**XP_020936361.1 SH3 domain-binding glutamic acid-rich-like protein isoform X2 in Sus scrofa**

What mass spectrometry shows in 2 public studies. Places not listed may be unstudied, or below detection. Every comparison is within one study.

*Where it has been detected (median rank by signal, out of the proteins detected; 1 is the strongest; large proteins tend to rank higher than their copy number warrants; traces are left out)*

* skeletal muscle	no. 1100 of 2100 (1 study)
* muscle satellite cells	no. 1600 of 2700 (1 study)

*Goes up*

* differentiated vs proliferating, DMD — satellite cells isolated from skeletal muscle of 3-day-old pigs and expanded in culture — 1.9× (n=4)